Title: QRSL1 glutaminyl-tRNA synthase (glutamine-hydrolyzing)-like 1, Equus caballus [ENSECAP00000018670]

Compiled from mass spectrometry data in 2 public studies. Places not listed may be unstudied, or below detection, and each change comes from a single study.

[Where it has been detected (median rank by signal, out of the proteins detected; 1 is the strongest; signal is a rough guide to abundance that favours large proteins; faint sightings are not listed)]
* left ventricle	#1400 of 3600 (2 studies, 690 to 2100)
* right atrium	#1500 of 3900 (2 studies, 750 to 2200)
* left atrium	#1700 of 3800 (2 studies, 860 to 2600)
* right ventricle	#2300 of 4600 (1 study)